Mus musculus Lrrc7, Leucine-rich repeat-containing protein 7

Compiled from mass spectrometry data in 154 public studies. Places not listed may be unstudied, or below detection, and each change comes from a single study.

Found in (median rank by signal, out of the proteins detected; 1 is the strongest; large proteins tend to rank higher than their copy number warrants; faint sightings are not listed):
* primary neurons: no. 470 of 9200 (1 study)
* thalamus: no. 640 of 8800 (1 study)
* marginal zone B cells: no. 500 of 4900 (1 study)
* calvaria: no. 480 of 4600 (1 study)
* splenic marginal zone B cells: no. 500 of 4900 (1 study)
* prefrontal cortex: no. 560 of 5600 (4 studies, 380 to 680)
* striatum: no. 780 of 5200 (8 studies, middle half 590 to 1300)
* hippocampus: no. 920 of 4400 (39 studies, middle half 580 to 1300)
* brain: no. 1100 of 5300 (36 studies, middle half 840 to 1700)
* cerebral cortex: no. 1000 of 4800 (14 studies, middle half 710 to 1500)
* cortex: no. 1000 of 4200 (1 study)
* dentate gyrus: no. 1100 of 3800 (2 studies, 1000 to 1100)
* frontal cortex: no. 1300 of 5400 (2 studies)
* mixed forebrain culture: no. 1000 of 3300 (1 study)
* medial prefrontal cortex: no. 970 of 2400 (1 study)
* nucleus accumbens: no. 930 of 1900 (1 study)
* forearm bone: no. 1700 of 6400 (1 study)
* olfactory bulb: no. 1700 of 5200 (2 studies, 1600 to 1800)
* cultured hippocampal neurons: no. 1600 of 4400 (1 study)
* B cells: no. 1900 of 6000 (1 study)
* spleen B cells: no. 1800 of 5300 (1 study)
* small intestine epithelium: no. 1900 of 4900 (1 study)
* femur: no. 2300 of 6200 (1 study)
* hippocampal neurons: no. 2700 of 7300 (2 studies, 2300 to 3100)
* dentate gyrus granule cell layer: no. 2000 of 3700 (1 study)
* cortical neurons: no. 2500 of 5500 (6 studies, 1400 to 3900)
* hippocampal CA pyramidal cell layer: no. 2100 of 3800 (1 study)
* hepatoma cells: no. 3400 of 8600 (1 study)
* kidney: no. 3400 of 8200 (3 studies, 2700 to 3600)
* large intestine: no. 3400 of 7300 (1 study)
* hypothalamus: no. 3300 of 6700 (4 studies, 640 to 4300)
* IMG microglial cells: no. 3900 of 8300 (1 study)
* mast cells: no. 3500 of 6600 (1 study)
* naive CD8+ T cells: no. 2900 of 4300 (1 study)
* cortical neurons (Mus musculus with West Nile virus): no. 3100 of 4800 (1 study)
* natural killer cells: no. 3100 of 4600 (1 study)
* cortical GFP-negative cells: no. 3200 of 4700 (1 study)
* cerebellum: no. 3800 of 6000 (1 study)
* cytotoxic T cells: no. 4000 of 6000 (1 study)
* spleen: no. 4700 of 7000 (2 studies, 4300 to 5100)
* stomach: no. 5000 of 7700 (2 studies, 4600 to 5400)

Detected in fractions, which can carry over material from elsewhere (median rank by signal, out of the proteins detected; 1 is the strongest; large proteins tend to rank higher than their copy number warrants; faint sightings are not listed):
* forebrain, integral membranes: no. 110 of 1900 (1 study)
* cerebral cortex, synaptoneurosomes: no. 220 of 5500 (2 studies, 110 to 320)
* brain, membranes: no. 180 of 3900 (3 studies, 150 to 820)
* hippocampus, FACS-sorted mossy fiber synaptosomes: no. 160 of 2400 (1 study)
* cerebral cortex, synaptic fraction: no. 180 of 1700 (1 study)
* brain, synaptoneurosomes: no. 300 of 4300 (1 study)
* prefrontal cortex, synaptic membranes: no. 280 of 3100 (1 study)
* brain, synaptic vesicles: no. 290 of 3100 (1 study)
* striatum synaptosomes, synaptosomes: no. 300 of 2500 (1 study)
* hippocampus, synaptic membranes: no. 320 of 2900 (1 study)
* brain, RNA-bound proteins (XRNAX): no. 190 of 670 (1 study)
* striatum, synaptic membranes: no. 420 of 2700 (2 studies, 270 to 580)
* brain, synaptosomes: no. 400 of 1800 (1 study)
* cerebral cortex, synaptosomes: no. 870 of 6400 (2 studies, 290 to 1400)
* hippocampus, synaptosomes: no. 690 of 3900 (6 studies, 240 to 1000)
* synaptosomes: no. 610 of 3000 (1 study)
* striatum, synaptosomes: no. 1000 of 7800 (1 study)
* frontal cortex, synaptosomes: no. 780 of 2800 (1 study)

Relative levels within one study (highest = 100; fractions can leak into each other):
* brain 100, liver 14, kidney 14
* hippocampus 100, cerebral cortex 94, cerebellum 20
* brain 100, liver 33, kidney 28
* brain 100, small intestine 69, large intestine 64, spleen 58, down to lung 32
* hippocampus 100, frontal cortex 87, striatum 78, olfactory bulb 61, down to cerebellum 7

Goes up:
* 4 weeks vs 1 week of age — brain of C57BL/6J mice — 3× (n=9)

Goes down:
* R6/2 vs non-carrier, both with astrocyte-targeted ZFP — striatum of mice — 2.7× (n=3)

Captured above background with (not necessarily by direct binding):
* TH-Cre;Rosa26-TurboID biotinylated-protein pull-down vs wild-type without TurboID — streptavidin pull-downs from brainstem of adult mice — 2.9× (n=3)
* PSD95 turboID vs cytosolic turboID — streptavidin pull-downs of biotinylated proteins from mouse cortical neurons — 4.7× (n=2)
* Homer1 turboID vs cytosolic turboID — streptavidin pull-downs of biotinylated proteins from mouse cortical neurons — 3.4× (n=2)
* PSD95 turboID vs no turboID — streptavidin pull-downs of biotinylated proteins from mouse cortical neurons — 14× (n=2)
* PSD95 BioID pull-down vs luciferase BioID control — BioID streptavidin pull-downs from cultured mouse cortical neurons — 3.1× (n=3)
* PSD95 intrabody-TurboID vs control TurboID, wild-type mice, 1 month — biotinylated proteins captured from hippocampal CA1 pyramidal neurons of mice — 2.8× (n=4)
* PSD95 intrabody-TurboID vs control TurboID, wild-type mice, 6 months — biotinylated proteins captured from hippocampal CA1 pyramidal neurons of mice — 2.5× (n=4)
* PSD95 intrabody-TurboID vs control TurboID, AppNL-G-F mice, 6 months — biotinylated proteins captured from hippocampal CA1 pyramidal neurons of mice — 2.8× (n=4)
* PSD95-TurboID in stratum oriens vs control TurboID — biotinylated proteins captured from hippocampal CA1 of mice — 2.3× (n=4); this study has 3 more such comparisons
* PSD-targeted TurboID vs cytoplasmic TurboID — streptavidin pull-downs from somatosensory cortex of Tlx3-Cre mice (layer 5 IT neurons) — 4.7× (n=3)
* PSD-targeted TurboID vs no TurboID — streptavidin pull-downs from somatosensory cortex of Sim1-Cre mice (layer 5 PT neurons) — quantified only in Sim1 PSD (n=2)
* PSD-targeted TurboID vs cytoplasmic TurboID — streptavidin pull-downs from somatosensory cortex of Sim1-Cre mice (layer 5 PT neurons) — 4.4× (n=3)

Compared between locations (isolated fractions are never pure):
* isolated brain endothelial cells vs full brain tissue — Mus musculus — quantified only in Full brain (n=4)
* cerebellum vs hippocampus, males — Mus musculus synaptic membranes — 6× lower (n=4)
* cerebellum vs frontal cortex — Mus musculus — 11× lower (n=8)
* GFP-positive interneurons vs GFP-negative cells, both sham — Mus musculus — 1.7× higher (n=6)
* dorsal spinal cord vs dorsal root ganglia — Mus musculus — quantified only in Spinal cord (n=6)
* kidney vs brain — Mus musculus — 7.3× lower (n=2)
* kidney vs brain — Mus musculus — 3.6× lower (n=2)
* liver vs brain — Mus musculus — 7× lower (n=2)
* liver vs brain — Mus musculus — 3.1× lower (n=2)

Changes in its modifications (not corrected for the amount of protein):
* S1072 phosphorylation (Q80TE7): TrkC D240A;D242A knock-in vs wild type — hippocampus of 4-week-old mice — 1.7× higher (n=4)
* S1188 phosphorylation (Q80TE7): high KCl (56 mM, 5 min) vs low KCl (5.6 mM, 5 min) — cultured hippocampal neurons from mouse embryos (DIV21) — 1.7× higher (n=4)
* S1206 phosphorylation (Q80TE7): TrkC D240A;D242A knock-in vs wild type — cortex of 4-6 week-old mice — 2× lower (n=4)
* S1233 phosphorylation (Q80TE7): pilocarpine-induced status epilepticus vs mock treatment, both 24 h after, diazepam given to both — hippocampus of adult male C57BL/6N mice — 1.4× higher (n=4)
* S1363 phosphorylation (Q80TE7): pilocarpine-induced status epilepticus vs mock treatment, both 24 h after, diazepam given to both — hippocampus of adult male C57BL/6N mice — 1.9× higher (n=4)
* S666 phosphorylation (Q80TE7): pilocarpine-induced status epilepticus vs mock treatment, both 4 h after, diazepam given to both — hippocampus of adult male C57BL/6N mice — 1.3× lower (n=4)
* S708 phosphorylation (Q80TE7): TrkC D240A;D242A knock-in vs wild type — cortex of 4-6 week-old mice — 1.4× higher (n=4)
* S708 phosphorylation (Q80TE7): pilocarpine-induced status epilepticus vs mock treatment, both 4 h after, diazepam given to both — hippocampus of adult male C57BL/6N mice — 1.3× higher (n=4)
* S850 phosphorylation (Q80TE7): TrkC D240A;D242A knock-in vs wild type — cortex of 4-6 week-old mice — 1.3× higher (n=4)
* S850 phosphorylation (Q80TE7): TrkC D240A;D242A knock-in vs wild type — hippocampus of 4-week-old mice — 1.3× higher (n=4)
* S869 phosphorylation (Q80TE7): high KCl (56 mM, 5 min) vs low KCl (5.6 mM, 5 min) — cultured hippocampal neurons from mouse embryos (DIV21) — 3.1× lower (n=4)
* S889 phosphorylation (Q80TE7): high KCl (56 mM, 5 min) vs low KCl (5.6 mM, 5 min) — cultured hippocampal neurons from mouse embryos (DIV21) — 1.3× lower (n=4)
* S889 phosphorylation (Q80TE7): pilocarpine-induced status epilepticus vs mock treatment, both 4 h after, diazepam given to both — hippocampus of adult male C57BL/6N mice — 1.5× higher (n=4)
* S889 phosphorylation (Q80TE7): pilocarpine-induced status epilepticus vs mock treatment, both 24 h after, diazepam given to both — hippocampus of adult male C57BL/6N mice — 1.3× higher (n=4)
* S933 phosphorylation (Q80TE7): high KCl (56 mM, 5 min) vs low KCl (5.6 mM, 5 min) — cultured hippocampal neurons from mouse embryos (DIV21) — 1.8× lower (n=4)
* S977 phosphorylation (Q80TE7): TrkC D240A;D242A knock-in vs wild type — cortex of 4-6 week-old mice — 1.5× lower (n=4)
* T1479 phosphorylation (Q80TE7): high KCl (56 mM, 5 min) vs low KCl (5.6 mM, 5 min) — cultured hippocampal neurons from mouse embryos (DIV21) — 1.8× higher (n=4)
* T865 phosphorylation (Q80TE7): P301S (PS19) tauopathy model vs wild type — brain (anterior left hemisphere) of mice — 3.5× higher (n=4)
* T868+S869 phosphorylation (Q80TE7): TrkC D240A;D242A knock-in vs wild type — hippocampus of 4-week-old mice — 1.6× higher (n=4)